# BSK2 – Serine/threonine-protein kinase BSK2 in Arabidopsis thaliana

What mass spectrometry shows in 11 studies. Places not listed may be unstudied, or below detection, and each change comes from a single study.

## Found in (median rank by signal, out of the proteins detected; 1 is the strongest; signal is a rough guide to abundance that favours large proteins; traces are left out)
- root | no. 2400 of 7600 (3 studies, 1600 to 3000)
- leaf epidermis | no. 2300 of 3700 (1 study)
- seedling | no. 3000 of 6100 (4 studies, 1800 to 3600)
- whole plant | no. 5100 of 10000 (1 study)

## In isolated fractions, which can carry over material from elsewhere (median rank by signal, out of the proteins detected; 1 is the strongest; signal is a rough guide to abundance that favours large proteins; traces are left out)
- cultured cells, clathrin-coated vesicles | no. 580 of 3400 (1 study)
- root, plasma membrane | no. 790 of 4800 (1 study)